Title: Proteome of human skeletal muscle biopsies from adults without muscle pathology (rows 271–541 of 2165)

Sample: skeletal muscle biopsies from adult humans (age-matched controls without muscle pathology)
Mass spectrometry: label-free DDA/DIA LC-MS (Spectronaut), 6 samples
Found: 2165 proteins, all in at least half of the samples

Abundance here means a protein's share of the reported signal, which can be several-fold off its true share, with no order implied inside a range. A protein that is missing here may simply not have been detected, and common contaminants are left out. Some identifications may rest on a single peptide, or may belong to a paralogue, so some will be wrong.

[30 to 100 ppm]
symbol	description
A2M	Alpha-2-macroglobulin
ACAA2	3-ketoacyl-CoA thiolase, mitochondrial
ACADS	Short-chain specific acyl-CoA dehydrogenase, mitochondrial
ACP1	Low molecular weight phosphotyrosine protein phosphatase
ACTN4	Alpha-actinin-4
ACTR1A	Alpha-centractin
ADPRHL1	Inactive ADP-ribosyltransferase ARH2
ADSL	Adenylosuccinate lyase
ADSS1	Adenylosuccinate synthetase isozyme 1
AFG3L2	Mitochondrial inner membrane m-AAA protease component AFG3L2
AHCY	Adenosylhomocysteinase
AHNAK	Neuroblast differentiation-associated protein AHNAK
AIFM1	Apoptosis-inducing factor 1, mitochondrial
AK2	Adenylate kinase 2, mitochondrial
AK3	GTP:AMP phosphotransferase AK3, mitochondrial
ALDH1A1	Aldehyde dehydrogenase 1A1
ALDH4A1	Delta-1-pyrroline-5-carboxylate dehydrogenase, mitochondrial
ALDH5A1	Succinate-semialdehyde dehydrogenase, mitochondrial
ANKRD2	Ankyrin repeat domain-containing protein 2
ANKRD6	Ankyrin repeat domain-containing protein 6
ANXA2	Annexin A2
ANXA5	Annexin A5
ANXA7	Annexin A7
APEH	Acylamino-acid-releasing enzyme
APOA1	Apolipoprotein A-I
APOO	MICOS complex subunit MIC26
APOOL	MICOS complex subunit MIC27
ARL6IP5	PRA1 family protein 3
ATP1A2	Sodium/potassium-transporting ATPase subunit alpha-2
ATP1B1	Sodium/potassium-transporting ATPase subunit beta-1
ATP5F1E	ATP synthase F(1) complex subunit epsilon, mitochondrial
ATP5MJ	ATP synthase F(0) complex subunit j, mitochondrial
ATP5MK	ATP synthase F(0) complex subunit k, mitochondrial
BCL2L13	Bcl-2-like protein 13
BDH1	D-beta-hydroxybutyrate dehydrogenase, mitochondrial
BIN1	Myc box-dependent-interacting protein 1
BLVRB	Flavin reductase (NADPH)
BSG	Basigin
CACNA2D1	Voltage-dependent calcium channel subunit alpha-2/delta-1
CACNB1	Voltage-dependent L-type calcium channel subunit beta-1
CALM1/CALM2/CALM3	Calmodulin-1
CAMK2A	Calcium/calmodulin-dependent protein kinase type II subunit alpha
CAMK2D	Calcium/calmodulin-dependent protein kinase type II subunit delta
CAPN1	Calpain-1 catalytic subunit
CAPN3	Calpain-3
CAPZA1	F-actin-capping protein subunit alpha-1
CAPZB	F-actin-capping protein subunit beta
CAV1	Caveolin-1
CAVIN1	Caveolae-associated protein 1
CAVIN4	Caveolae-associated protein 4
CCT8	T-complex protein 1 subunit theta
CHCHD3	MICOS complex subunit MIC19
CMA1	Chymase
COL18A1	Collagen alpha-1(XVIII) chain
COL4A2	Collagen alpha-2(IV) chain
COL6A2	Collagen alpha-2(VI) chain
COQ10A	Coenzyme Q-binding protein COQ10 homolog A, mitochondrial
COQ6	Ubiquinone biosynthesis monooxygenase COQ6, mitochondrial
COQ9	Ubiquinone biosynthesis protein COQ9, mitochondrial
CORO6	Coronin-6
COX5B	Cytochrome c oxidase subunit 5B, mitochondrial
COX6B1	Cytochrome c oxidase subunit 6B1
CPNE3	Copine-3
CPPED1	Serine/threonine-protein phosphatase CPPED1
CRIP1	Cysteine-rich protein 1
CSTB	Cystatin-B
CTSD	Cathepsin D
CYB5R1	NADH-cytochrome b5 reductase 1
DARS1	Aspartate--tRNA ligase, cytoplasmic
DCN	Decorin
DDAH1	N(G),N(G)-dimethylarginine dimethylaminohydrolase 1
DHRS7	Dehydrogenase/reductase SDR family member 7
DLD	Dihydrolipoyl dehydrogenase, mitochondrial
DPYSL3	Dihydropyrimidinase-related protein 3
DPYSL5	Dihydropyrimidinase-related protein 5
DUSP3	Dual specificity protein phosphatase 3
DYSF	Dysferlin
ECI1	Enoyl-CoA delta isomerase 1, mitochondrial
EEF1A2	Elongation factor 1-alpha 2
EEF1B2	Elongation factor 1-beta
EEF1D	Elongation factor 1-delta
EEPD1	Endonuclease/exonuclease/phosphatase family domain-containing protein 1
EHD2	EH domain-containing protein 2
EIF4A2	Eukaryotic initiation factor 4A-II
EIF5A	Eukaryotic translation initiation factor 5A-1
EPPK1	Epiplakin
ERP44	Endoplasmic reticulum resident protein 44
ESD	S-formylglutathione hydrolase
ETFA	Electron transfer flavoprotein subunit alpha, mitochondrial
ETFDH	Electron transfer flavoprotein-ubiquinone oxidoreductase, mitochondrial
FABP5	Fatty acid-binding protein 5
FAM162A	Protein FAM162A
FASN	Fatty acid synthase
FBN1	Fibrillin-1
FBP1	Fructose-1,6-bisphosphatase 1
FECH	Ferrochelatase, mitochondrial
FITM1	Fat storage-inducing transmembrane protein 1
FUNDC2	FUN14 domain-containing protein 2
FXYD1	Phospholemman
GATD3	Glutamine amidotransferase-like class 1 domain-containing protein 3, mitochondrial
GCLC	Glutamate--cysteine ligase catalytic subunit
GDI2	Rab GDP dissociation inhibitor beta
GLRX	Glutaredoxin-1
GLRX5	Glutaredoxin-related protein 5, mitochondrial
GLUD1	Glutamate dehydrogenase 1, mitochondrial
GPT	Alanine aminotransferase 1
GPX1	Glutathione peroxidase 1
GRHPR	Glyoxylate reductase/hydroxypyruvate reductase
H1-0	Histone H1.0
H1-2	Histone H1.2
H3-7	Histone H3-7
HIBADH	3-hydroxyisobutyrate dehydrogenase, mitochondrial
HIGD1A	HIG1 domain family member 1A, mitochondrial
HNRNPA2B1	Heterogeneous nuclear ribonucleoproteins A2/B1
HNRNPK	Heterogeneous nuclear ribonucleoprotein K
HPX	Hemopexin
HSDL2	Hydroxysteroid dehydrogenase-like protein 2
HSP90AA1	Heat shock protein HSP 90-alpha
HSPB2	Heat shock protein beta-2
HSPB8	Heat shock protein beta-8
HSPE1	10 kDa heat shock protein, mitochondrial
HSPG2	Basement membrane-specific heparan sulfate proteoglycan core protein
IDH3A	Isocitrate dehydrogenase [NAD] subunit alpha, mitochondrial
IDH3G	Isocitrate dehydrogenase [NAD] subunit gamma, mitochondrial
IGHA2	Immunoglobulin heavy constant alpha 2
IGHM	Immunoglobulin heavy constant mu
IGLC3	Immunoglobulin lambda constant 3
IMPA2	Inositol monophosphatase 2
IMPDH2	Inosine-5'-monophosphate dehydrogenase 2
JPH1	Junctophilin-1
JSRP1	Junctional sarcoplasmic reticulum protein 1
KNG1	Kininogen-1
LACTB	Serine beta-lactamase-like protein LACTB, mitochondrial
LAMA2	Laminin subunit alpha-2
LAMB2	Laminin subunit beta-2
LANCL1	Glutathione S-transferase LANCL1
LMCD1	LIM and cysteine-rich domains protein 1
LMNB2	Lamin-B2
LMOD3	Leiomodin-3
LRRC20	Leucine-rich repeat-containing protein 20
LRRC47	Leucine-rich repeat-containing protein 47
LUM	Lumican
LYPLA1	Acyl-protein thioesterase 1
MACF1	Microtubule-actin cross-linking factor 1, isoforms 1/2/3/4/5
MACROH2A1	Core histone macro-H2A.1
MAOB	Amine oxidase [flavin-containing] B
MCTS1	Malignant T-cell-amplified sequence 1
MECR	Enoyl-[acyl-carrier-protein] reductase, mitochondrial
MGST3	Glutathione S-transferase 3, mitochondrial
MT-CO1	Cytochrome c oxidase subunit 1
MT-CYB	Cytochrome b
MT-ND4	NADH-ubiquinone oxidoreductase chain 4
MUSTN1	Musculoskeletal embryonic nuclear protein 1
MYH7B	Myosin-7B
MYH9	Myosin-9
MYL12B/MYL12A	Myosin regulatory light chain 12B
MYL6B	Myosin light chain 6B
MYLK	Myosin light chain kinase, smooth muscle
NAXE	NAD(P)H-hydrate epimerase
NDRG2	Protein NDRG2
NDUFA10	NADH dehydrogenase [ubiquinone] 1 alpha subcomplex subunit 10, mitochondrial
NDUFA12	NADH dehydrogenase [ubiquinone] 1 alpha subcomplex subunit 12
NDUFA5	NADH dehydrogenase [ubiquinone] 1 alpha subcomplex subunit 5
NDUFA6	NADH dehydrogenase [ubiquinone] 1 alpha subcomplex subunit 6
NDUFA7	NADH dehydrogenase [ubiquinone] 1 alpha subcomplex subunit 7
NDUFB1	NADH dehydrogenase [ubiquinone] 1 beta subcomplex subunit 1
NDUFB11	NADH dehydrogenase [ubiquinone] 1 beta subcomplex subunit 11, mitochondrial
NDUFB3	NADH dehydrogenase [ubiquinone] 1 beta subcomplex subunit 3
NDUFB9	NADH dehydrogenase [ubiquinone] 1 beta subcomplex subunit 9
NDUFS1	NADH-ubiquinone oxidoreductase 75 kDa subunit, mitochondrial
NDUFS2	NADH dehydrogenase [ubiquinone] iron-sulfur protein 2, mitochondrial
NDUFS4	NADH dehydrogenase [ubiquinone] iron-sulfur protein 4, mitochondrial
NDUFS7	NADH dehydrogenase [ubiquinone] iron-sulfur protein 7, mitochondrial
NDUFV1	NADH dehydrogenase [ubiquinone] flavoprotein 1, mitochondrial
NDUFV2	NADH dehydrogenase [ubiquinone] flavoprotein 2, mitochondrial
NEDD8	Ubiquitin-like protein NEDD8
NME2	Nucleoside diphosphate kinase B
NT5C1A	Cytosolic 5'-nucleotidase 1A
NUDC	Nuclear migration protein nudC
NUTF2	Nuclear transport factor 2
OGN	Mimecan
OLA1	Obg-like ATPase 1
ORM2	Alpha-1-acid glycoprotein 2
P0DOX7	Immunoglobulin kappa light chain
P0DOX8	Immunoglobulin lambda-1 light chain
P4HB	Protein disulfide-isomerase
PACSIN3	Protein kinase C and casein kinase substrate in neurons protein 3
PCYOX1	Prenylcysteine oxidase 1
PDHA1	Pyruvate dehydrogenase E1 component subunit alpha, somatic form, mitochondrial
PDHB	Pyruvate dehydrogenase E1 component subunit beta, mitochondrial
PDLIM7	PDZ and LIM domain protein 7
PFN2	Profilin-2
PHKA1	Phosphorylase b kinase regulatory subunit alpha, skeletal muscle isoform
PHKG1	Phosphorylase b kinase gamma catalytic chain, skeletal muscle/heart isoform
PHLDB2	Pleckstrin homology-like domain family B member 2
PHPT1	14 kDa phosphohistidine phosphatase
PLIN4	Perilipin-4
PLN	Phospholamban
POTEI	POTE ankyrin domain family member I
PPIA	Peptidyl-prolyl cis-trans isomerase A
PPP2CA	Serine/threonine-protein phosphatase 2A catalytic subunit alpha isoform
PPP2R1A	Serine/threonine-protein phosphatase 2A 65 kDa regulatory subunit A alpha isoform
PRDX5	Peroxiredoxin-5, mitochondrial
PRKACA	cAMP-dependent protein kinase catalytic subunit alpha
PRKAR1A	cAMP-dependent protein kinase type I-alpha regulatory subunit
PRKAR2A	cAMP-dependent protein kinase type II-alpha regulatory subunit
PROB1	Proline-rich basic protein 1
PSMA4	Proteasome subunit alpha type-4
PSMB2	Proteasome subunit beta type-2
PSMB6	Proteasome subunit beta type-6
PYGB	Glycogen phosphorylase, brain form
PYGL	Glycogen phosphorylase, liver form
RAB11A/RAB11B	Ras-related protein Rab-11A
RDX	Radixin
RHOA	Transforming protein RhoA
RPL13	Large ribosomal subunit protein eL13
RPL13A	Large ribosomal subunit protein uL13
RPL18	Large ribosomal subunit protein eL18
RPL23A	Large ribosomal subunit protein uL23
RPL27A	Large ribosomal subunit protein uL15
RPL34	Large ribosomal subunit protein eL34
RPL6	Large ribosomal subunit protein eL6
RPL7	Large ribosomal subunit protein uL30
RPS12	Small ribosomal subunit protein eS12
RPS13	Small ribosomal subunit protein uS15
RPS15A	Small ribosomal subunit protein uS8
RPS16	Small ribosomal subunit protein uS9
RPS18	Small ribosomal subunit protein uS13
RPS20	Small ribosomal subunit protein uS10
RPS25	Small ribosomal subunit protein eS25
RPS3	Small ribosomal subunit protein uS3
RPS3A	Small ribosomal subunit protein eS1
RPS9	Small ribosomal subunit protein uS4
SAMM50	Sorting and assembly machinery component 50 homolog
SAR1B	Small COPII coat GTPase SAR1B
SBDS	Ribosome maturation protein SBDS
SCCPDH	Saccharopine dehydrogenase-like oxidoreductase
SDHA	Succinate dehydrogenase [ubiquinone] flavoprotein subunit, mitochondrial
SERPINA1	Alpha-1-antitrypsin
SH3BGR	SH3 domain-binding glutamic acid-rich protein
SLMAP	Sarcolemmal membrane-associated protein
SMPX	Small muscular protein
SMTNL1	Smoothelin-like protein 1
SMYD1	Histone-lysine N-methyltransferase SMYD1
SNTA1	Alpha-1-syntrophin
SPTAN1	Spectrin alpha chain, non-erythrocytic 1
ST13	Hsc70-interacting protein
SUCLG1	Succinate--CoA ligase [ADP/GDP-forming] subunit alpha, mitochondrial
SYNGR2	Synaptogyrin-2
SYNPO2	Synaptopodin-2
SYNPO2L	Synaptopodin 2-like protein
TALDO1	Transaldolase
TF	Serotransferrin
TMEM109	Voltage-gated monoatomic cation channel TMEM109
TMEM38A	Trimeric intracellular cation channel type A
TMOD1	Tropomodulin-1
TNNC1	Troponin C, slow skeletal and cardiac muscles
TNNC2	Troponin C, skeletal muscle
TUBA4A	Tubulin alpha-4A chain
TXNL1	Thioredoxin-like protein 1
UBE2D2	Ubiquitin-conjugating enzyme E2 D2
UBE2L3	Ubiquitin-conjugating enzyme E2 L3
UBE2N	Ubiquitin-conjugating enzyme E2 N
UBE2V1	Ubiquitin-conjugating enzyme E2 variant 1
UNC45B	Protein unc-45 homolog B
UQCR11	Cytochrome b-c1 complex subunit 10
UQCRQ	Cytochrome b-c1 complex subunit 8
VCP	Transitional endoplasmic reticulum ATPase
YBX3	Y-box-binding protein 3
YWHAB	14-3-3 protein beta/alpha
YWHAE	14-3-3 protein epsilon